Protein TPLATE (TPLATE), Arabidopsis thaliana

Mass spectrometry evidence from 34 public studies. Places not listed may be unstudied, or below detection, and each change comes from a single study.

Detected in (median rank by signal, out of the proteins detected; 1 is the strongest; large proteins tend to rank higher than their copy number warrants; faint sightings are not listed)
- leaf epidermis (Arabidopsis thaliana with Fusarium graminearum) [no. 1100 of 3600 (1 study)]
- leaf epidermis [no. 1100 of 3700 (1 study)]
- shoot [no. 1800 of 6000 (3 studies, 690 to 3000)]
- root [no. 1700 of 5700 (6 studies, 950 to 2300)]
- seedling [no. 2000 of 4500 (12 studies, middle half 1800 to 2200)]
- whole plant [no. 2100 of 4800 (4 studies, 840 to 5000)]
- seed [no. 2900 of 7800 (1 study)]
- mature pollen [no. 2100 of 3700 (1 study)]
- leaf [no. 2400 of 3800 (2 studies, 2200 to 2600)]
- cell suspension culture [no. 3400 of 4800 (1 study)]

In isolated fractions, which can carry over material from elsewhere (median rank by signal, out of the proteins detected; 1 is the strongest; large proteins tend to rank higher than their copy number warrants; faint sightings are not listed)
- cultured cells, clathrin-coated vesicles [no. 350 of 3400 (1 study)]
- inflorescence, nuclei-enriched extract [no. 390 of 3200 (1 study)]
- seed, polysomes [no. 1200 of 5300 (1 study)]
- seed, monosomes [no. 1400 of 6300 (1 study)]

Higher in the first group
- pNHP1 line vs wild type — leaves of 28-day-old Arabidopsis thaliana plants — 1.6× (n=3)
- pNHP2 line vs wild type — leaves of 28-day-old Arabidopsis thaliana plants — 1.6× (n=3)

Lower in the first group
- Cvi-0 vs Col-0, imbibed seeds, monosomal fraction — seeds of Arabidopsis thaliana accession Cvi-0 vs seeds of Arabidopsis thaliana accession Col-0 — 2.5× (n=3)
- carbon starvation vs control with carbon, in atg5 knockout — Arabidopsis thaliana plants — 3.2× (n=4)
- nitrogen starvation vs control with nitrogen, in atg5 knockout — Arabidopsis thaliana plants — 1.7× (n=4)
- nitrogen starvation vs control with nitrogen, in atg7 knockout — Arabidopsis thaliana plants — 1.6× (n=4)

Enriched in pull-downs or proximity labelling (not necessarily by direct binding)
- TPLATE-GFP pull-down vs Col-0 control — anti-GFP pull-downs from 4-day-old Arabidopsis thaliana seedlings — 18000× (n=3)
- TPLATE-SWM-GFP pull-down vs Col-0 control — anti-GFP pull-downs from 4-day-old Arabidopsis thaliana seedlings — 33000× (n=3)
- TPLATE-PFM-GFP pull-down vs Col-0 control — anti-GFP pull-downs from 4-day-old Arabidopsis thaliana seedlings — 1100× (n=2)
- TML-GFP pull-down vs Col-0 control pull-down — anti-GFP pull-downs from 5-day-old Arabidopsis thaliana seedlings — 1200× (n=3)
- TML-AP-2μ-linker-GFP pull-down vs Col-0 control pull-down — anti-GFP pull-downs from 5-day-old Arabidopsis thaliana seedlings — 180× (n=3)
- TurboID-YFP-LTI6b pull-down vs untagged rhm1-1 background — streptavidin pull-downs from biotin-treated rhm1-1 mutant seedlings expressing TurboID-YFP-LTI6b vs streptavidin pull-downs from biotin-treated rhm1-1 mutant seedlings without TurboID construct — 5.8× (n=3)